# Pseudomonas putida PP_1970 (Lipoprotein, putative)

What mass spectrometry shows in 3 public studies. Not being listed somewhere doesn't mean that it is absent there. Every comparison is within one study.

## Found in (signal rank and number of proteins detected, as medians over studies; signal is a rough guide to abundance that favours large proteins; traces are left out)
- cultured cells  #1200 of 3700 (1 study)

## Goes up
- evolved strain LSM1 vs parental strain JE3692, both in glucose minimal medium, in cells of engineered Pseudomonas putida KT2440 strains: 3.9-fold (n=4)
- evolved strain LSM1 vs parental strain JE3692, both in high sugar mixture medium, in cells of engineered Pseudomonas putida KT2440 strains: 6.7-fold (n=4)
- 1 g/L isoprenol vs glucose, in Pseudomonas putida KT2440 wild-type cells carrying plasmid pTE518: 2.7-fold (n=2)